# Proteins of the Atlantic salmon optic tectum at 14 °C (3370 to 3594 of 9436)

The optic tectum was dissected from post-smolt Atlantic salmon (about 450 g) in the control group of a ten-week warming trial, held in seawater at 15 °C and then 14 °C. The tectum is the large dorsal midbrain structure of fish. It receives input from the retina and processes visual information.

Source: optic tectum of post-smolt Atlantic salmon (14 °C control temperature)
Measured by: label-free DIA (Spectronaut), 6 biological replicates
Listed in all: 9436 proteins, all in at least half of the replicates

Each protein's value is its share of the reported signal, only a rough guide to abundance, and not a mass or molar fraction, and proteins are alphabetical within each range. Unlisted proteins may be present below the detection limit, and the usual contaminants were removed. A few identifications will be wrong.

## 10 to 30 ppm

| symbol | name |
| --- | --- |
| adam22 | Disintegrin and metalloproteinase domain-containing protein 22 |
| aldh3a2 | Aldehyde dehydrogenase |
| AN32E | Acidic leucine-rich nuclear phosphoprotein 32 family member |
| BRK1 | Probable protein BRICK1 |
| camsap2 | Calmodulin-regulated spectrin-associated protein 2 isoform X1 |
| cask | Peripheral plasma membrane protein CASK isoform X1 |
| CGL | Cystathionine gamma-lyase |
| cgnl1 | Cingulin-like protein 1 |
| CHMP5 | Charged multivesicular body protein 5 |
| CMTD1 | Catechol O-methyltransferase domain-containing protein 1 |
| col6a2 | Collagen alpha-2(VI) chain |
| COPZ1 | Coatomer subunit zeta |
| CSGA | C-factor |
| EIF3J | Eukaryotic translation initiation factor 3 subunit J |
| ERF3B | Eukaryotic peptide chain release factor GTP-binding subunit ERF3B |
| EXOC5 | Exocyst complex component 5 |
| f8a1 | Factor 8-associated gene a |
| flt2 | Flotillin |
| gbg12 | Guanine nucleotide-binding protein subunit gamma |
| GDIR | Rho GDP-dissociation inhibitor 1 |
| GOSR2 | Golgi SNAP receptor complex member 2 |
| gp177 | Integral membrane protein GPR177 isoform X1 |
| gss | Glutathione synthetase |
| HNRDL | Heterogeneous nuclear ribonucleoprotein D-like |
| idi1 | isopentenyl-diphosphate Delta-isomerase |
| ima5 | Importin subunit alpha |
| impa2 | Inositol-1-monophosphatase |
| itgav | Integrin alpha-V |
| katnal1 | Katanin p60 ATPase-containing subunit A1 |
| ktn1 | Kinectin isoform X1 |
| LANC2 | LanC-like protein 2 |
| lkha4 | Leukotriene A(4) hydrolase |
| LOC100286412 | Laminin subunit beta-1 |
| LOC100286439 | Stromal membrane-associated protein 1 |
| LOC100380683 | Synaptic vesicle glycoprotein 2B |
| LOC100380684 | Unconventional myosin-If |
| LOC100380688 | Calcium-dependent secretion activator 1 isoform X1 |
| LOC106560266 | Sec1 family domain-containing protein 2-like |
| LOC106560588 | Histidine-rich glycoprotein-like |
| LOC106560791 | Leucine-rich repeat and immunoglobulin-like domain-containing nogo receptor-interacting protein 1 |
| LOC106560870 | Cadherin-13-like isoform X1 |
| LOC106561003 | Golgi apparatus protein 1 |
| LOC106561737 | Reelin |
| LOC106562358 | Heterogeneous nuclear ribonucleoprotein D-like |
| LOC106562392 | Kinesin-like protein |
| LOC106562436 | Unconventional myosin-Va-like |
| LOC106562963 | Formin-binding protein 1-like isoform X1 |
| LOC106562976 | Disabled homolog 2-interacting protein-like isoform X1 |
| LOC106563091 | G protein-coupled receptor kinase |
| LOC106563438 | WD repeat-containing protein 44 |
| LOC106563461 | Ribosomal protein S6 kinase |
| LOC106563782 | Unconventional myosin-Vb-like isoform X1 |
| LOC106564481 | Ribonuclease |
| LOC106564871 | Cytoplasmic phosphatidylinositol transfer protein 1-like isoform X1 |
| LOC106565008 | Calpain-1 catalytic subunit-like |
| LOC106565422 | Guanine nucleotide exchange factor MSS4-like |
| LOC106565430 | Gelsolin |
| LOC106565449 | Arf-GAP with GTPase, ANK repeat and PH domain-containing protein 1-like isoform X1 |
| LOC106565517 | SWI/SNF complex subunit SMARCC2-like isoform X1 |
| LOC106565784 | Protein NDRG3-like isoform X1 |
| LOC106565886 | Heterochromatin protein 1-binding protein 3-like |
| LOC106565993 | Nascent polypeptide-associated complex subunit alpha, muscle-specific form-like isoform X1 |
| LOC106566304 | Laminin subunit alpha-5-like |
| LOC106566331 | Monocarboxylate transporter 1-like |
| LOC106566692 | Charged multivesicular body protein 4b-like |
| LOC106566970 | Eukaryotic translation initiation factor 4B-like isoform X1 |
| LOC106567001 | Sodium channel protein |
| LOC106567659 | Opioid-binding protein/cell adhesion molecule homolog |
| LOC106567877 | Phospholipase |
| LOC106567968 | aminoacyl-tRNA hydrolase |
| LOC106568192 | Serine/arginine-rich splicing factor 9-like |
| LOC106568440 | Endoplasmic reticulum metallopeptidase 1-like |
| LOC106568500 | Synaptobrevin homolog YKT6-like |
| LOC106568636 | Mammalian ependymin-related protein 1-like |
| LOC106568842 | Neuropilin-1a-like |
| LOC106568892 | ATP-binding cassette sub-family D member 3-like isoform X1 |
| LOC106569891 | Protein disulfide-isomerase |
| LOC106570245 | AT-rich interactive domain-containing protein 1A-like isoform X1 |
| LOC106571011 | Ethanolaminephosphotransferase 1-like |
| LOC106571944 | RNA helicase |
| LOC106572114 | Cytochrome c oxidase subunit 4 |
| LOC106572151 | Large neutral amino acids transporter small subunit 1-like |
| LOC106572186 | Agrin |
| LOC106572556 | RNA helicase |
| LOC106572839 | Pyridoxal phosphate homeostasis protein |
| LOC106572918 | Host cell factor 1-like isoform X1 |
| LOC106573328 | Protein TSSC1-like isoform X1 |
| LOC106573579 | Phospholipid hydroperoxide glutathione peroxidase, mitochondrial-like isoform X1 |
| LOC106573823 | Caytaxin-like isoform X1 |
| LOC106574285 | glutaminase |
| LOC106575109 | Myosin-10-like |
| LOC106576204 | Potassium voltage-gated channel subfamily D member 2-like |
| LOC106576213 | Voltage-dependent P/Q-type calcium channel subunit alpha-1A-like isoform X1 |
| LOC106576878 | Erlin-1 |
| LOC106577117 | PrdX deacylase domain-containing protein 1 |
| LOC106577126 | GDNF family receptor alpha-1-like isoform X1 |
| LOC106577262 | Ryanodine receptor 2-like |
| LOC106577401 | Transcription factor A, mitochondrial-like |
| LOC106577478 | Mitochondrial import receptor subunit TOM40 homolog |
| LOC106577530 | RNA-binding protein 4.1-like isoform X1 |
| LOC106577952 | Astrocytic phosphoprotein PEA-15 |
| LOC106578150 | Acidic leucine-rich nuclear phosphoprotein 32 family member |
| LOC106578422 | Catenin delta-2-like isoform X1 |
| LOC106578680 | Protein FAM49B-like |
| LOC106578933 | Protein phosphatase 1B-like isoform X1 |
| LOC106579217 | H1 histone family, member 0 like 1 |
| LOC106579262 | Angiotensin-converting enzyme |
| LOC106579474 | MAP7 domain-containing protein 2-like isoform X1 |
| LOC106580333 | Oxysterol-binding protein |
| LOC106580353 | MOB kinase activator 1A |
| LOC106580372 | Rabphilin-3A-like |
| LOC106580754 | Aggrecan core protein-like isoform X1 |
| LOC106581302 | Chloride channel protein 2-like |
| LOC106581509 | T-lymphoma invasion and metastasis-inducing protein 1-like |
| LOC106581673 | COP9 signalosome complex subunit 8 |
| LOC106582115 | Nectin-4-like |
| LOC106582320 | Gamma-aminobutyric acid type B receptor subunit 1-like isoform X1 |
| LOC106582707 | Metabotropic glutamate receptor 4-like isoform X1 |
| LOC106582733 | Protein phosphatase 1H-like isoform X1 |
| LOC106583195 | Glutamate receptor |
| LOC106583224 | GTP-binding protein Rheb |
| LOC106583412 | protein-tyrosine-phosphatase |
| LOC106583452 | Voltage-dependent calcium channel subunit alpha-2/delta-3-like isoform X1 |
| LOC106585241 | Nitric oxide synthase, brain |
| LOC106585734 | Lysosome membrane protein 2-like |
| LOC106586437 | Basic leucine zipper and W2 domain-containing protein 1-A-like |
| LOC106586470 | Nck-associated protein 1 isoform X1 |
| LOC106586590 | Regulating synaptic membrane exocytosis protein 1-like isoform X1 |
| LOC106586710 | Renin receptor |
| LOC106587291 | Phosphorylase b kinase regulatory subunit |
| LOC106587676 | Talin-2-like |
| LOC106587731 | Homer protein homolog 2-like |
| LOC106588193 | ATP synthase F1 subunit epsilon |
| LOC106588213 | Chloride intracellular channel protein 1-like |
| LOC106588250 | E2/E3 hybrid ubiquitin-protein ligase UBE2O-like isoform X1 |
| LOC106588417 | [tau protein] kinase |
| LOC106588454 | Adaptin ear-binding coat-associated protein 1-like |
| LOC106588580 | Synaptic vesicle glycoprotein 2A-like isoform X1 |
| LOC106589665 | Paralemmin-3-like |
| LOC106589925 | poly(ADP-ribose) glycohydrolase |
| LOC106590090 | Neuritin |
| LOC106590181 | Gamma-adducin-like isoform X1 |
| LOC106590186 | DnaJ homolog subfamily C member 13-like isoform X1 |
| LOC106590204 | Ras-related protein Ral-A isoform X1 |
| LOC106592341 | Guanine nucleotide-binding protein subunit gamma |
| LOC106592873 | RNA-binding protein 12B-like |
| LOC106593892 | Caskin-1-like |
| LOC106599145 | Uncharacterized protein isoform X1 |
| LOC106599485 | WD repeat-containing protein 37 isoform X1 |
| LOC106599988 | Splicing factor 3A subunit 2-like |
| LOC106600641 | Sidoreflexin |
| LOC106600692 | U1 small nuclear ribonucleoprotein 70 kDa |
| LOC106601057 | Glucosidase 2 subunit beta |
| LOC106601235 | Tetratricopeptide repeat protein 7B isoform X1 |
| LOC106601742 | Ribonucloprotein |
| LOC106601804 | ADP-ribosylation factor-binding protein GGA3-like |
| LOC106602595 | Bifunctional UDP-N-acetylglucosamine 2-epimerase/N-acetylmannosamine kinase-like isoform X1 |
| LOC106604026 | Neurobeachin-like |
| LOC106604534 | Phosphatidylinositide phosphatase SAC2-like isoform X1 |
| LOC106604541 | SEC23-interacting protein-like isoform X1 |
| LOC106604848 | receptor protein-tyrosine kinase |
| LOC106605401 | Valine--tRNA ligase |
| LOC106606163 | 39S ribosomal protein L13, mitochondrial-like |
| LOC106606976 | Ras-related protein Rab-37-like isoform X1 |
| LOC106606986 | Phosphoribosyl pyrophosphate synthase-associated protein 1 isoform X1 |
| LOC106607051 | GTPase IMAP family member 7-like isoform X1 |
| LOC106607292 | Ras-related protein Rab-5C-like isoform X1 |
| LOC106607601 | Axin interactor, dorsalization-associated protein isoform X1 |
| LOC106608156 | Protein farnesyltransferase subunit beta |
| LOC106608577 | Neurofilament medium polypeptide-like |
| LOC106608596 | Ubiquitin thioesterase |
| LOC106608716 | Latrophilin-3-like |
| LOC106608971 | Nucleolar protein 10 |
| LOC106609146 | UPF0606 protein KIAA1549-like |
| LOC106609279 | Calcium/calmodulin-dependent protein kinase type 1D-like |
| LOC106609395 | Membrane-associated guanylate kinase, WW and PDZ domain-containing protein 2-like isoform X1 |
| LOC106610208 | Methylmalonic aciduria type A homolog, mitochondrial-like |
| LOC106610271 | Fatty acid synthase |
| LOC106610486 | Protocadherin-10-like |
| LOC106610596 | Bifunctional glutamate/proline--tRNA ligase-like |
| LOC106611322 | Required for meiotic nuclear division protein 1 homolog |
| LOC106611593 | TBC1 domain family member 9B-like isoform X1 |
| LOC106611695 | Solute carrier family 25 member 51-like |
| LOC106611764 | Cationic amino acid transporter 3-like |
| LOC106612372 | Rho GTPase-activating protein 35-like |
| LOC106612514 | Alpha-2-macroglobulin-like |
| LOC106612588 | non-specific serine/threonine protein kinase |
| LOC106613237 | cGMP-dependent 3',5'-cyclic phosphodiesterase-like |
| LOC106613675 | Myeloid-derived growth factor-like |
| LOC106613679 | Caytaxin-like isoform X1 |
| LOC106613852 | Ryanodine receptor 2-like |
| MCCA | Methylcrotonoyl-CoA carboxylase subunit alpha, mitochondrial |
| mrpl40 | 39S ribosomal protein L40, mitochondrial isoform X1 |
| mrpl53 | 39S ribosomal protein L53, mitochondrial |
| mrps10 | 28S ribosomal protein S10, mitochondrial |
| MSRA | peptide-methionine (S)-S-oxide reductase |
| mt-co1 | Cytochrome c oxidase subunit 1 |
| mtor | Serine/threonine-protein kinase TOR |
| NFU1 | NFU1 iron-sulfur cluster scaffold homolog, mitochondrial |
| nt5m | 5'(3')-deoxyribonucleotidase, mitochondrial |
| osbpl8 | Oxysterol-binding protein |
| PDLI1 | PDZ and LIM domain protein 1 |
| PDXK | Pyridoxal kinase |
| PFD3 | Prefoldin subunit 3 |
| pgm2l1 | phosphoglucomutase (alpha-D-glucose-1,6-bisphosphate-dependent) |
| pk | Pyruvate kinase |
| pmge | Bisphosphoglycerate mutase isoform X1 |
| ppm1f | Protein phosphatase 1F |
| PPT1 | Palmitoyl-protein thioesterase 1 |
| PRS8 | 26S protease regulatory subunit 8 |
| PSME3 | Proteasome activator complex subunit 3 |
| psmg2 | Proteasome assembly chaperone 2 |
| PTA2 | Midkine-B-like |
| ptprn | Receptor-type tyrosine-protein phosphatase-like N isoform X1 |
| PURB | Transcriptional activator protein Pur-beta |
| RAB18 | Ras-related protein Rab-18 |
| RANG | Ran-specific GTPase-activating protein |
| rhot2 | Mitochondrial Rho GTPase |
| rmdn3 | Regulator of microtubule dynamics protein 3 |
| rpl17 | 60S ribosomal protein L17 |
| sh3gl1 | Endophilin-A2 isoform X1 |
| slc25a21 | Mitochondrial 2-oxodicarboxylate carrier |
| syngr3 | Synaptogyrin |
| TYPH | Thymidine phosphorylase |
| xylb | Xylulose kinase |